**LOC100820475, Uncharacterized protein in Glycine max**

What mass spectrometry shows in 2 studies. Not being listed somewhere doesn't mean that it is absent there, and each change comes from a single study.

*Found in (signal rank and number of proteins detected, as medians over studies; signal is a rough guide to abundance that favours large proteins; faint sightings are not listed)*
leaf	#2600 of 7200 (1 study)

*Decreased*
roots including hypocotyl of 4-day-old soybean seedlings, cultivar Enrei; flooding (2 days) vs non-flooded, in wild type: 4.3× (n=3)
roots including hypocotyl of 4-day-old soybean seedlings, flooding-tolerant mutant line; flooding (2 days) vs non-flooded, in mutant line: 4.7× (n=3)